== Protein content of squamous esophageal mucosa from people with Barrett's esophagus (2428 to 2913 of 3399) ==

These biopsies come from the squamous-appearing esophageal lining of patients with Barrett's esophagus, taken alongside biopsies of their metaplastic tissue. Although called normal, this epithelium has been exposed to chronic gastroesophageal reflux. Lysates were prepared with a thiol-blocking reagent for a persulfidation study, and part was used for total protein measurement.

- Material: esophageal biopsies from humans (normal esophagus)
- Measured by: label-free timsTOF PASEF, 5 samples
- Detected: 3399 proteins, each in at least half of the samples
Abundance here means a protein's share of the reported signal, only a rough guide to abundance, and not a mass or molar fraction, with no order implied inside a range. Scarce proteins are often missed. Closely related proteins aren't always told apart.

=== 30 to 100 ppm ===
Symbol	Protein id	Protein name
CPD	O75976	Carboxypeptidase D
DNAH6	Q9C0G6	Dynein axonemal heavy chain 6
MUC20	Q8N307	Mucin-20
OTUD4	Q01804	OTU domain-containing protein 4
RAI14	Q9P0K7	Ankycorbin

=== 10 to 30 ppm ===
Gene	Accession	Description
AAMDC	Q9H7C9	Mth938 domain-containing protein
ACACA	Q13085	Acetyl-CoA carboxylase 1
ACAD8	Q9UKU7	Isobutyryl-CoA dehydrogenase, mitochondrial
ACOT1	Q86TX2	Acyl-coenzyme A thioesterase 1
ACOT13	Q9NPJ3	Acyl-coenzyme A thioesterase 13
ACSF2	Q96CM8	Medium-chain acyl-CoA ligase ACSF2, mitochondrial
ACSS2	Q9NR19	Acetyl-coenzyme A synthetase, cytoplasmic
ACY1	Q03154	Aminoacylase-1
ADGRL2	O95490	Adhesion G protein-coupled receptor L2
ADK	P55263	Adenosine kinase
AGFG2	O95081	Arf-GAP domain and FG repeat-containing protein 2
AGL	P35573	Glycogen debranching enzyme
AGPS	O00116	Alkyldihydroxyacetonephosphate synthase, peroxisomal
AHCYL1	O43865	S-adenosylhomocysteine hydrolase-like protein 1
AIDA	Q96BJ3	Axin interactor, dorsalization-associated protein
AIP	O00170	AH receptor-interacting protein
AKR1C2	P52895	Aldo-keto reductase family 1 member C2
AKT1S1	Q96B36	Proline-rich AKT1 substrate 1
ALDOB	P05062	Fructose-bisphosphate aldolase B
ALG5	Q9Y673	Dolichyl-phosphate beta-glucosyltransferase
ANKFY1	Q9P2R3	Rabankyrin-5
ANKRD22	Q5VYY1	Ankyrin repeat domain-containing protein 22
ANKRD36	A6QL64	Ankyrin repeat domain-containing protein 36A
AP1M2	Q9Y6Q5	AP-1 complex subunit mu-2
AP2A1	O95782	AP-2 complex subunit alpha-1
AP2B1	P63010	AP-2 complex subunit beta
AP3M1	Q9Y2T2	AP-3 complex subunit mu-1
AP3S1	Q92572	AP-3 complex subunit sigma-1
APIP	Q96GX9	Methylthioribulose-1-phosphate dehydratase
APOO	Q9BUR5	MICOS complex subunit MIC26
ARAP1	Q96P48	Arf-GAP with Rho-GAP domain, ANK repeat and PH domain-containing protein 1
ARF6	P62330	ADP-ribosylation factor 6
ARFGEF2	Q9Y6D5	Brefeldin A-inhibited guanine nucleotide-exchange protein 2
ARHGAP18	Q8N392	Rho GTPase-activating protein 18
ARHGAP27	Q6ZUM4	Rho GTPase-activating protein 27
ARHGEF10L	Q9HCE6	Rho guanine nucleotide exchange factor 10-like protein
ARHGEF17	Q96PE2	Rho guanine nucleotide exchange factor 17
ARSA	P15289	Arylsulfatase A
ATAD3A	Q9NVI7	ATPase family AAA domain-containing protein 3A
ATP6V0A1	Q93050	V-type proton ATPase 116 kDa subunit a 1
ATP6V1F	Q16864	V-type proton ATPase subunit F
AUP1	Q9Y679	Lipid droplet-regulating VLDL assembly factor AUP1
BAZ1B	Q9UIG0	Tyrosine-protein kinase BAZ1B
BCAM	P50895	Basal cell adhesion molecule
BCKDHA	P12694	2-oxoisovalerate dehydrogenase subunit alpha, mitochondrial
BCL10	O95999	B-cell lymphoma/leukemia 10
BID	P55957	BH3-interacting domain death agonist
BORCS5	Q969J3	BLOC-1-related complex subunit 5
BPNT1	O95861	3'(2'),5'-bisphosphate nucleotidase 1
BRD4	O60885	Bromodomain-containing protein 4
BUB3	O43684	Mitotic checkpoint protein BUB3
BZW2	Q9Y6E2	eIF5-mimic protein 1
C2	P06681	Complement C2
CA12	O43570	Carbonic anhydrase 12
CA13	Q8N1Q1	Carbonic anhydrase 13
CAB39	Q9Y376	Calcium-binding protein 39
CACTIN	Q8WUQ7	Splicing factor Cactin
CAMSAP3	Q9P1Y5	Calmodulin-regulated spectrin-associated protein 3
CAPN9	O14815	Calpain-9
CARMIL1	Q5VZK9	F-actin-uncapping protein LRRC16A
CBX5	P45973	Chromobox protein homolog 5
CCDC168	Q8NDH2	Leucine-rich repeat transmembrane protein CCDC168
CCDC25	Q86WR0	Coiled-coil domain-containing protein 25
CCDC43	Q96MW1	Coiled-coil domain-containing protein 43
CCDC86	Q9H6F5	Coiled-coil domain-containing protein 86
CDC42BPB	Q9Y5S2	Serine/threonine-protein kinase MRCK beta
CDC42BPG	Q6DT37	Serine/threonine-protein kinase MRCK gamma
CDC42EP1	Q00587	Cdc42 effector protein 1
CDH13	P55290	Cadherin-13
CDH3	P22223	Cadherin-3
CFI	P05156	Complement factor I
CHLSN	Q9BRJ6	Protein cholesin
CHMP2B	Q9UQN3	Charged multivesicular body protein 2b
CHMP4C	Q96CF2	Charged multivesicular body protein 4c
CKMT2	P17540	Creatine kinase S-type, mitochondrial
CLASP1	Q7Z460	CLIP-associating protein 1
CLCA1	A8K7I4	Calcium-activated chloride channel regulator 1
CLCC1	Q96S66	Chloride channel CLIC-like protein 1
CLPX	O76031	ATP-dependent clpX-like chaperone, mitochondrial
CLUH	O75153	Clustered mitochondria protein homolog
CNNM4	Q6P4Q7	Metal transporter CNNM4
CNOT3	O75175	CCR4-NOT transcription complex subunit 3
COG1	Q8WTW3	Conserved oligomeric Golgi complex subunit 1
COG3	Q96JB2	Conserved oligomeric Golgi complex subunit 3
COG4	Q9H9E3	Conserved oligomeric Golgi complex subunit 4
COG5	Q9UP83	Conserved oligomeric Golgi complex subunit 5
COMMD1	Q8N668	COMM domain-containing protein 1
COPG2	Q9UBF2	Coatomer subunit gamma-2
COQ5	Q5HYK3	2-methoxy-6-polyprenyl-1,4-benzoquinol methylase, mitochondrial
COQ9	O75208	Ubiquinone biosynthesis protein COQ9, mitochondrial
CORO7	P57737	Coronin-7
COX7A2L	O14548	Cytochrome c oxidase subunit 7A2-like, mitochondrial
CPA1	P15085	Carboxypeptidase A1
CPSF1	Q10570	Cleavage and polyadenylation specificity factor subunit 1
CRLF3	Q8IUI8	Cytokine receptor-like factor 3
CSTF3	Q12996	Cleavage stimulation factor subunit 3
CTSA	P10619	Lysosomal protective protein
CTSC	P53634	Dipeptidyl peptidase 1
CTSS	P25774	Cathepsin S
CTTNBP2NL	Q9P2B4	CTTNBP2 N-terminal-like protein
CXADR	P78310	Coxsackievirus and adenovirus receptor
CYP2S1	Q96SQ9	Cytochrome P450 2S1
DAG1	Q14118	Dystroglycan 1
DARS2	Q6PI48	Aspartate--tRNA ligase, mitochondrial
DDAH1	O94760	N(G),N(G)-dimethylarginine dimethylaminohydrolase 1
DDX27	Q96GQ7	Probable ATP-dependent RNA helicase DDX27
DDX42	Q86XP3	ATP-dependent RNA helicase DDX42
DDX50	Q9BQ39	ATP-dependent RNA helicase DDX50
DHRS7	Q9Y394	Dehydrogenase/reductase SDR family member 7
DHRS7B	Q6IAN0	Dehydrogenase/reductase SDR family member 7B
DHRS9	Q9BPW9	Dehydrogenase/reductase SDR family member 9
DIP2A	Q14689	Disco-interacting protein 2 homolog A
DIS3	Q9Y2L1	Exosome complex exonuclease RRP44
DLG3	Q92796	Disks large homolog 3
DLGAP4	Q9Y2H0	Disks large-associated protein 4
DNAJA3	Q96EY1	DnaJ homolog subfamily A member 3, mitochondrial
DNAJB2	P25686	DnaJ homolog subfamily B member 2
DNAJC1	Q96KC8	DnaJ homolog subfamily C member 1
DOCK6	Q96HP0	Dedicator of cytokinesis protein 6
DPM1	O60762	Dolichol-phosphate mannosyltransferase subunit 1
DPP7	Q9UHL4	Dipeptidyl peptidase 2
DPYD	Q12882	Dihydropyrimidine dehydrogenase [NADP(+)]
DTD1	Q8TEA8	D-aminoacyl-tRNA deacylase 1
DUOX2	Q9NRD8	Dual oxidase 2
DUSP23	Q9BVJ7	Dual specificity protein phosphatase 23
ECPAS	Q5VYK3	Proteasome adapter and scaffold protein ECM29
EDC4	Q6P2E9	Enhancer of mRNA-decapping protein 4
EFCAB14	O75071	EF-hand calcium-binding domain-containing protein 14
EFNB1	P98172	Ephrin-B1
EHHADH	Q08426	Peroxisomal bifunctional enzyme
EIF2B1	Q14232	Translation initiation factor eIF2B subunit alpha
EIF2B3	Q9NR50	Translation initiation factor eIF2B subunit gamma
EIF4G3	O43432	Eukaryotic translation initiation factor 4 gamma 3
EMC4	Q5J8M3	ER membrane protein complex subunit 4
ENOPH1	Q9UHY7	Enolase-phosphatase E1
ENTPD1	P49961	Ectonucleoside triphosphate diphosphohydrolase 1
EPB41L3	Q9Y2J2	Band 4.1-like protein 3
EPHA1	P21709	Ephrin type-A receptor 1
EPN3	Q9H201	Epsin-3
ERC1	Q8IUD2	ELKS/Rab6-interacting/CAST family member 1
ERCC5	P28715	DNA excision repair protein ERCC-5
ERLEC1	Q96DZ1	Endoplasmic reticulum lectin 1
ESRP2	Q9H6T0	Epithelial splicing regulatory protein 2
EXOC2	Q96KP1	Exocyst complex component 2
EXOC3	O60645	Exocyst complex component 3
EXOC7	Q9UPT5	Exocyst complex component 7
FAF2	Q96CS3	FAS-associated factor 2
FAH	P16930	Fumarylacetoacetase
FAM83F	Q8NEG4	Protein FAM83F
FARP2	O94887	FERM, ARHGEF and pleckstrin domain-containing protein 2
FEN1	P39748	Flap endonuclease 1
FGD4	Q96M96	FYVE, RhoGEF and PH domain-containing protein 4
FKBP5	Q13451	Peptidyl-prolyl cis-trans isomerase FKBP5
FKBP9	O95302	Peptidyl-prolyl cis-trans isomerase FKBP9
FMO5	P49326	Flavin-containing monooxygenase 5
FMR1	Q06787	Fragile X messenger ribonucleoprotein 1
FNBP1L	Q5T0N5	Formin-binding protein 1-like
FOSL2	P15408	Fos-related antigen 2
FSIP2	Q5CZC0	Fibrous sheath-interacting protein 2
FTSJ3	Q8IY81	pre-rRNA 2'-O-ribose RNA methyltransferase FTSJ3
FUNDC2	Q9BWH2	FUN14 domain-containing protein 2
GAA	P10253	Lysosomal alpha-glucosidase
GALM	Q96C23	Galactose mutarotase
GALNT3	Q14435	Polypeptide N-acetylgalactosaminyltransferase 3
GALNT4	Q8N4A0	Polypeptide N-acetylgalactosaminyltransferase 4
GAPVD1	Q14C86	GTPase-activating protein and VPS9 domain-containing protein 1
GATAD2A	Q86YP4	Transcriptional repressor p66-alpha
GATAD2B	Q8WXI9	Transcriptional repressor p66-beta
GDPD3	Q7L5L3	Lysophospholipase D GDPD3
GET4	Q7L5D6	Golgi to ER traffic protein 4 homolog
GGCX	P38435	Vitamin K-dependent gamma-carboxylase
GHRL	Q9UBU3	Appetite-regulating hormone
GLB1	P16278	Beta-galactosidase
GLG1	Q92896	Golgi apparatus protein 1
GMFG	O60234	Glia maturation factor gamma
GMPPB	Q9Y5P6	Mannose-1-phosphate guanylyltransferase catalytic subunit beta
GNA13	Q14344	Guanine nucleotide-binding protein subunit alpha-13
GNAI1	P63096	Guanine nucleotide-binding protein G(i) subunit alpha-1
GNL1	P36915	Guanine nucleotide-binding protein-like 1
GNL3	Q9BVP2	Guanine nucleotide-binding protein-like 3
GPS1	Q13098	COP9 signalosome complex subunit 1
GRPEL1	Q9HAV7	GrpE protein homolog 1, mitochondrial
GSDMB	Q8TAX9	Gasdermin-B
GTPBP1	O00178	GTP-binding protein 1
GULP1	Q9UBP9	PTB domain-containing engulfment adapter protein 1
GYS1	P13807	Glycogen [starch] synthase, muscle
HAGH	Q16775	Hydroxyacylglutathione hydrolase, mitochondrial
HBS1L	Q9Y450	HBS1-like protein
HK2	P52789	Hexokinase-2
HLA-C	P10321	HLA class I histocompatibility antigen, C alpha chain
HMBS	P08397	Porphobilinogen deaminase
HMGB3	O15347	High mobility group protein B3
HNRNPLL	Q8WVV9	Heterogeneous nuclear ribonucleoprotein L-like
HOOK1	Q9UJC3	Protein Hook homolog 1
HSD17B8	Q92506	(3R)-3-hydroxyacyl-CoA dehydrogenase
HSPB6	O14558	Heat shock protein beta-6
HTATSF1	O43719	17S U2 SnRNP complex component HTATSF1
HTT	P42858	Huntingtin
IDH3B	O43837	Isocitrate dehydrogenase [NAD] subunit beta, mitochondrial
IGHV5-51	A0A0C4DH38	Immunoglobulin heavy variable 5-51
IGKV2D-24	A0A075B6R9	Probable non-functional immunoglobulin kappa variable 2D-24
IMPA2	O14732	Inositol monophosphatase 2
INF2	Q27J81	Inverted formin-2
INPP1	P49441	Inositol polyphosphate 1-phosphatase
IRAG1	Q9Y6F6	Inositol 1,4,5-triphosphate receptor associated 1
IRF2BP2	Q7Z5L9	Interferon regulatory factor 2-binding protein 2
ISG15	P05161	Ubiquitin-like protein ISG15
ITCH	Q96J02	E3 ubiquitin-protein ligase Itchy homolog
ITGA3	P26006	Integrin alpha-3
ITGA5	P08648	Integrin alpha-5
ITIH3	Q06033	Inter-alpha-trypsin inhibitor heavy chain H3
ITPA	Q9BY32	Inosine triphosphate pyrophosphatase
ITPR2	Q14571	Inositol 1,4,5-trisphosphate-gated calcium channel ITPR2
ITPR3	Q14573	Inositol 1,4,5-trisphosphate-gated calcium channel ITPR3
IVD	P26440	Isovaleryl-CoA dehydrogenase, mitochondrial
JCHAIN	P01591	Immunoglobulin J chain
KDM3B	Q7LBC6	Lysine-specific demethylase 3B
KIF21A	Q7Z4S6	Kinesin-like protein KIF21A
KMT2A	Q03164	Histone-lysine N-methyltransferase 2A
KPNA2	P52292	Importin subunit alpha-1
KRI1	Q8N9T8	Protein KRI1 homolog
KRT36	O76013	Keratin, type I cuticular Ha6
KRT74	Q7RTS7	Keratin, type II cytoskeletal 74
LAMP2	P13473	Lysosome-associated membrane glycoprotein 2
LIN7C	Q9NUP9	Protein lin-7 homolog C
LLGL2	Q6P1M3	LLGL scribble cell polarity complex component 2
LNPEP	Q9UIQ6	Leucyl-cystinyl aminopeptidase
LSM1	O15116	U6 snRNA-associated Sm-like protein LSm1
LSM12	Q3MHD2	Protein LSM12
LSP1	P33241	Lymphocyte-specific protein 1
LSR	Q86X29	Lipolysis-stimulated lipoprotein receptor
LSS	P48449	Lanosterol synthase
LZTFL1	Q9NQ48	Leucine zipper transcription factor-like protein 1
M6PR	P20645	Cation-dependent mannose-6-phosphate receptor
MAD1L1	Q9Y6D9	Mitotic spindle assembly checkpoint protein MAD1
MALT1	Q9UDY8	Mucosa-associated lymphoid tissue lymphoma translocation protein 1
MAP1B	P46821	Microtubule-associated protein 1B
MBOAT7	Q96N66	Membrane-bound acylglycerophosphatidylinositol O-acyltransferase MBOAT7
MCM2	P49736	DNA replication licensing factor MCM2
MCM6	Q14566	DNA replication licensing factor MCM6
MCM7	P33993	DNA replication licensing factor MCM7
MCU	Q8NE86	Calcium uniporter protein, mitochondrial
MFN2	O95140	Mitofusin-2
MINDY1	Q8N5J2	Ubiquitin carboxyl-terminal hydrolase MINDY-1
MKI67	P46013	Proliferation marker protein Ki-67
MMAB	Q96EY8	Corrinoid adenosyltransferase MMAB
MOB1B	Q7L9L4	MOB kinase activator 1B
MORC3	Q14149	MORC family CW-type zinc finger protein 3
MOV10	Q9HCE1	Helicase MOV-10
MPI	P34949	Mannose-6-phosphate isomerase
MRPL19	P49406	Large ribosomal subunit protein bL19m
MRPL4	Q9BYD3	Large ribosomal subunit protein uL4m
MRPL43	Q8N983	Large ribosomal subunit protein mL43
MRPS23	Q9Y3D9	Small ribosomal subunit protein mS23
MRPS25	P82663	Small ribosomal subunit protein mS25
MRPS26	Q9BYN8	Small ribosomal subunit protein mS26
MRPS5	P82675	Small ribosomal subunit protein uS5m
MRPS9	P82933	Small ribosomal subunit protein uS9m
MSI2	Q96DH6	RNA-binding protein Musashi homolog 2
MTREX	P42285	Exosome RNA helicase MTR4
MYZAP	P0CAP1	Myocardial zonula adherens protein
NADK2	Q4G0N4	NAD kinase 2, mitochondrial
NAGA	P17050	Alpha-N-acetylgalactosaminidase
NASP	P49321	Nuclear autoantigenic sperm protein
NAXE	Q8NCW5	NAD(P)H-hydrate epimerase
NBEAL2	Q6ZNJ1	Neurobeachin-like protein 2
NCK2	O43639	Cytoplasmic protein NCK2
NDUFB1	O75438	NADH dehydrogenase [ubiquinone] 1 beta subcomplex subunit 1
NDUFB3	O43676	NADH dehydrogenase [ubiquinone] 1 beta subcomplex subunit 3
NDUFB6	O95139	NADH dehydrogenase [ubiquinone] 1 beta subcomplex subunit 6
NDUFB8	O95169	NADH dehydrogenase [ubiquinone] 1 beta subcomplex subunit 8, mitochondrial
NEDD1	Q8NHV4	Protein NEDD1
NELFA	Q9H3P2	Negative elongation factor A
NELFE	P18615	Negative elongation factor E
NEXN	Q0ZGT2	Nexilin
NLRX1	Q86UT6	NLR family member X1
NOP10	Q9NPE3	H/ACA ribonucleoprotein complex subunit 3
NPLOC4	Q8TAT6	Nuclear protein localization protein 4 homolog
NRP1	O14786	Neuropilin-1
NT5C2	P49902	Cytosolic purine 5'-nucleotidase
NUBPL	Q8TB37	Iron-sulfur cluster transfer protein NUBPL
NUDCD2	Q8WVJ2	NudC domain-containing protein 2
NUDT9	Q9BW91	ADP-ribose pyrophosphatase, mitochondrial
NUFIP2	Q7Z417	FMR1-interacting protein NUFIP2
NUP107	P57740	Nuclear pore complex protein Nup107
NUP210	Q8TEM1	Nuclear pore membrane glycoprotein 210
NUP214	P35658	Nuclear pore complex protein Nup214
NUP50	Q9UKX7	Nuclear pore complex protein Nup50
NUP54	Q7Z3B4	Nucleoporin p54
OAS3	Q9Y6K5	2'-5'-oligoadenylate synthase 3
OGT	O15294	UDP-N-acetylglucosamine--peptide N-acetylglucosaminyltransferase 110 kDa subunit
OLFM4	Q6UX06	Olfactomedin-4
OSGEP	Q9NPF4	tRNA N6-adenosine threonylcarbamoyltransferase
OTC	P00480	Ornithine transcarbamylase, mitochondrial
PAF1	Q8N7H5	RNA polymerase II-associated factor 1 homolog
PAPSS1	O43252	Bifunctional 3'-phosphoadenosine 5'-phosphosulfate synthase 1
PATL1	Q86TB9	Protein PAT1 homolog 1
PAXX	Q9BUH6	Protein PAXX
PDCL3	Q9H2J4	Phosducin-like protein 3
PDK1	Q15118	[Pyruvate dehydrogenase (acetyl-transferring)] kinase isozyme 1, mitochondrial
PDZD11	Q5EBL8	PDZ domain-containing protein 11
PDZD8	Q8NEN9	PDZ domain-containing protein 8
PELP1	Q8IZL8	Proline-, glutamic acid- and leucine-rich protein 1
PFKFB2	O60825	6-phosphofructo-2-kinase/fructose-2,6-bisphosphatase 2
PHACTR4	Q8IZ21	Phosphatase and actin regulator 4
PHF3	Q92576	PHD finger protein 3
PHPT1	Q9NRX4	14 kDa phosphohistidine phosphatase
PI3	P19957	Elafin
PIK3R2	O00459	Phosphatidylinositol 3-kinase regulatory subunit beta
PLBD1	Q6P4A8	Phospholipase B-like 1
PLD3	Q8IV08	5'-3' exonuclease PLD3
PMVK	Q15126	Phosphomevalonate kinase
PNLIP	P16233	Pancreatic triacylglycerol lipase
POLR1C	O15160	DNA-directed RNA polymerases I and III subunit RPAC1
POLR2A	P24928	DNA-directed RNA polymerase II subunit RPB1
PON2	Q15165	Serum paraoxonase/arylesterase 2
PPCS	Q9HAB8	Phosphopantothenate--cysteine ligase
PPIG	Q13427	Peptidyl-prolyl cis-trans isomerase G
PPIL1	Q9Y3C6	Peptidyl-prolyl cis-trans isomerase-like 1
PPIL3	Q9H2H8	Peptidyl-prolyl cis-trans isomerase-like 3
PPM1F	P49593	Protein phosphatase 1F
PPP1R12C	Q9BZL4	Protein phosphatase 1 regulatory subunit 12C
PPP1R21	Q6ZMI0	Protein phosphatase 1 regulatory subunit 21
PPP2R1B	P30154	Serine/threonine-protein phosphatase 2A 65 kDa regulatory subunit A beta isoform
PPP2R5E	Q16537	Serine/threonine-protein phosphatase 2A 56 kDa regulatory subunit epsilon isoform
PRAF2	O60831	PRA1 family protein 2
PRCP	P42785	Lysosomal Pro-X carboxypeptidase
PRKAA1	Q13131	5'-AMP-activated protein kinase catalytic subunit alpha-1
PRKAG1	P54619	5'-AMP-activated protein kinase subunit gamma-1
PROS1	P07225	Vitamin K-dependent protein S
PRPS2	P11908	Ribose-phosphate pyrophosphokinase 2
PRRC2B	Q5JSZ5	Protein PRRC2B
PSIP1	O75475	PC4 and SFRS1-interacting protein
PSMB10	P40306	Proteasome subunit beta type-10
PSMD10	O75832	26S proteasome non-ATPase regulatory subunit 10
PTER	Q96BW5	N-acetyltaurine hydrolase
PTGES2	Q9H7Z7	Prostaglandin E synthase 2
PTGIS	Q16647	Prostacyclin synthase
PTK2	Q05397	Focal adhesion kinase 1
PTPN12	Q05209	Tyrosine-protein phosphatase non-receptor type 12
PTPRC	P08575	Receptor-type tyrosine-protein phosphatase C
PXDN	Q92626	Peroxidasin homolog
Q6ZSR9	Q6ZSR9	Uncharacterized protein FLJ45252
RAB23	Q9ULC3	Ras-related protein Rab-23
RAB35	Q15286	Ras-related protein Rab-35
RAB3GAP1	Q15042	Rab3 GTPase-activating protein catalytic subunit
RAB8A	P61006	Ras-related protein Rab-8A
RABEP2	Q9H5N1	Rab GTPase-binding effector protein 2
RABIF	P47224	Guanine nucleotide exchange factor MSS4
RAD21	O60216	Double-strand-break repair protein rad21 homolog
RAD23A	P54725	UV excision repair protein RAD23 homolog A
RAP1GDS1	P52306	Rap1 GTPase-GDP dissociation stimulator 1
RAP2B	P61225	Ras-related protein Rap-2b
RAPH1	Q70E73	Ras-associated and pleckstrin homology domains-containing protein 1
RBM10	P98175	RNA-binding protein 10
RBM17	Q96I25	Splicing factor 45
RBMXL1	Q96E39	RNA binding motif protein, X-linked-like-1
RBP1	P09455	Retinol-binding protein 1
RCN2	Q14257	Reticulocalbin-2
RETREG3	Q86VR2	Reticulophagy regulator 3
RETSAT	Q6NUM9	All-trans-retinol 13,14-reductase
REXO2	Q9Y3B8	Oligoribonuclease, mitochondrial
RGS10	O43665	Regulator of G-protein signaling 10
RIOK3	O14730	Serine/threonine-protein kinase RIO3
RIPK1	Q13546	Receptor-interacting serine/threonine-protein kinase 1
RNF20	Q5VTR2	E3 ubiquitin-protein ligase BRE1A
RPRD2	Q5VT52	Regulation of nuclear pre-mRNA domain-containing protein 2
RPS6KA3	P51812	Ribosomal protein S6 kinase alpha-3
RRAD	P55042	GTP-binding protein RAD
RRAS	P10301	Ras-related protein R-Ras
RRM2	P31350	Ribonucleoside-diphosphate reductase subunit M2
RRP9	O43818	U3 small nucleolar RNA-interacting protein 2
RSRC2	Q7L4I2	Arginine/serine-rich coiled-coil protein 2
RTCA	O00442	RNA 3'-terminal phosphate cyclase
SAFB2	Q14151	Scaffold attachment factor B2
SASH1	O94885	SAM and SH3 domain-containing protein 1
SCPEP1	Q9HB40	Retinoid-inducible serine carboxypeptidase
SDF2L1	Q9HCN8	Stromal cell-derived factor 2-like protein 1
SDF4	Q9BRK5	45 kDa calcium-binding protein
SEC24A	O95486	Protein transport protein Sec24A
SEL1L	Q9UBV2	Protein sel-1 homolog 1
SELENOO	Q9BVL4	Protein adenylyltransferase SelO, mitochondrial
SEPHS1	P49903	Selenide, water dikinase 1
SEPTIN6	Q14141	Septin-6
SERPINA4	P29622	Kallistatin
SERPINA5	P05154	Plasma serine protease inhibitor
SERPINA6	P08185	Corticosteroid-binding globulin
SERPINB8	P50452	Serpin B8
SETD3	Q86TU7	Actin-histidine N-methyltransferase
SGCD	Q92629	Delta-sarcoglycan
SHPK	Q9UHJ6	Sedoheptulokinase
SLC25A12	O75746	Electrogenic aspartate/glutamate antiporter SLC25A12, mitochondrial
SLC27A3	Q5K4L6	Long-chain fatty acid transport protein 3
SLC35A4	L0R6Q1	SLC35A4 upstream open reading frame protein
SLC39A11	Q8N1S5	Zinc transporter ZIP11
SMARCC1	Q92922	SWI/SNF complex subunit SMARCC1
SMNDC1	O75940	Survival of motor neuron-related-splicing factor 30
SNX17	Q15036	Sorting nexin-17
SNX4	O95219	Sorting nexin-4
SORBS3	O60504	Vinexin
SPON1	Q9HCB6	Spondin-1
SPTLC2	O15270	Serine palmitoyltransferase 2
SRC	P12931	Proto-oncogene tyrosine-protein kinase Src
SRSF11	Q05519	Serine/arginine-rich splicing factor 11
ST14	Q9Y5Y6	Suppressor of tumorigenicity 14 protein
STAM	Q92783	Signal transducing adapter molecule 1
STAM2	O75886	Signal transducing adapter molecule 2
STAP2	Q9UGK3	Signal-transducing adaptor protein 2
STK24	Q9Y6E0	Serine/threonine-protein kinase 24
STRN4	Q9NRL3	Striatin-4
STX5	Q13190	Syntaxin-5
STX8	Q9UNK0	Syntaxin-8
STXBP3	O00186	Syntaxin-binding protein 3
SULT2B1	O00204	Sulfotransferase 2B1
SUMO1	P63165	Small ubiquitin-related modifier 1
SUPT5H	O00267	Transcription elongation factor SPT5
SUPV3L1	Q8IYB8	ATP-dependent RNA helicase SUPV3L1, mitochondrial
SWAP70	Q9UH65	Switch-associated protein 70
SYAP1	Q96A49	Synapse-associated protein 1
SYK	P43405	Tyrosine-protein kinase SYK
SYNPO	Q8N3V7	Synaptopodin
TAOK3	Q9H2K8	Serine/threonine-protein kinase TAO3
TBC1D4	O60343	TBC1 domain family member 4
TBC1D5	Q92609	TBC1 domain family member 5
TDP1	Q9NUW8	Tyrosyl-DNA phosphodiesterase 1
TERF2	Q15554	Telomeric repeat-binding factor 2
TERF2IP	Q9NYB0	Telomeric repeat-binding factor 2-interacting protein 1
TGM2	P21980	Protein-glutamine gamma-glutamyltransferase 2
TGOLN2	O43493	Trans-Golgi network integral membrane protein 2
THOP1	P52888	Thimet oligopeptidase
TINAGL1	Q9GZM7	Tubulointerstitial nephritis antigen-like
TMED5	Q9Y3A6	Transmembrane emp24 domain-containing protein 5
TMEM126A	Q9H061	Transmembrane protein 126A
TMF1	P82094	TATA element modulatory factor
TMPRSS11E	Q9UL52	Transmembrane protease serine 11E
TMX4	Q9H1E5	Thioredoxin-related transmembrane protein 4
TPPP	O94811	Tubulin polymerization-promoting protein
TRADD	Q15628	Tumor necrosis factor receptor type 1-associated DEATH domain protein
TRAPPC3	O43617	Trafficking protein particle complex subunit 3
TRIP12	Q14669	E3 ubiquitin-protein ligase TRIP12
TRPM4	Q8TD43	Transient receptor potential cation channel subfamily M member 4
TSPOAP1	O95153	Peripheral-type benzodiazepine receptor-associated protein 1
TSTD1	Q8NFU3	Thiosulfate:glutathione sulfurtransferase
U2AF1	Q01081	Splicing factor U2AF 35 kDa subunit
U2SURP	O15042	U2 snRNP-associated SURP motif-containing protein
UAP1	Q16222	UDP-N-acetylhexosamine pyrophosphorylase
UBA3	Q8TBC4	NEDD8-activating enzyme E1 catalytic subunit
UBA6	A0AVT1	Ubiquitin-like modifier-activating enzyme 6
UFD1	Q92890	Ubiquitin recognition factor in ER-associated degradation protein 1
ULBP2	Q9BZM5	UL16-binding protein 2
UQCRQ	O14949	Cytochrome b-c1 complex subunit 8
USP10	Q14694	Ubiquitin carboxyl-terminal hydrolase 10
USP39	Q53GS9	Ubiquitin carboxyl-terminal hydrolase 39
USP47	Q96K76	Ubiquitin carboxyl-terminal hydrolase 47
USP7	Q93009	Ubiquitin carboxyl-terminal hydrolase 7
USP8	P40818	Ubiquitin carboxyl-terminal hydrolase 8
USP9X	Q93008	Ubiquitin carboxyl-terminal hydrolase 9X
UTP14A	Q9BVJ6	U3 small nucleolar RNA-associated protein 14 homolog A
VAMP2	P63027	Vesicle-associated membrane protein 2
VPS11	Q9H270	Vacuolar protein sorting-associated protein 11 homolog
VPS13C	Q709C8	Intermembrane lipid transfer protein VPS13C
VPS29	Q9UBQ0	Vacuolar protein sorting-associated protein 29
VPS36	Q86VN1	Vacuolar protein-sorting-associated protein 36
WASL	O00401	Actin nucleation-promoting factor WASL
WBP11	Q9Y2W2	WW domain-binding protein 11
WDR13	Q9H1Z4	WD repeat-containing protein 13
WFS1	O76024	Wolframin
XIRP2	A4UGR9	Xin actin-binding repeat-containing protein 2
XPO1	O14980	Exportin-1
XPO7	Q9UIA9	Exportin-7
XRN2	Q9H0D6	5'-3' exoribonuclease 2
YES1	P07947	Tyrosine-protein kinase Yes
YKT6	O15498	Synaptobrevin homolog YKT6
YLPM1	P49750	YLP motif-containing protein 1
YTHDF2	Q9Y5A9	YTH domain-containing family protein 2
YTHDF3	Q7Z739	YTH domain-containing family protein 3
ZCCHC8	Q6NZY4	Zinc finger CCHC domain-containing protein 8
ZFR	Q96KR1	Zinc finger RNA-binding protein
ZFYVE19	Q96K21	Abscission/NoCut checkpoint regulator
ZNF207	O43670	BUB3-interacting and GLEBS motif-containing protein ZNF207
ZW10	O43264	Centromere/kinetochore protein zw10 homolog